Title: RT1-DMb – Hla-dmb protein in Rattus norvegicus [Q6MGA7]

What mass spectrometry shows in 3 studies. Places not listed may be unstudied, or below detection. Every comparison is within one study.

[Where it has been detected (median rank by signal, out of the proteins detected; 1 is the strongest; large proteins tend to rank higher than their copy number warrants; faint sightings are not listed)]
thymus [#1000 of 3800 (1 study)]
NR8383 cells [#2400 of 6000 (1 study)]

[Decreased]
angiotumoroid (tumor cells plus microvascular fragments) vs microvascular fragment spheroid [angiotumoroids of primary rat breast tumor cells co-cultured with adipose-derived microvascular fragments in low-attachment culture vs spheroids of rat adipose-derived microvascular fragments grown in low-attachment culture]: quantified only in MVF spheroid (n=4)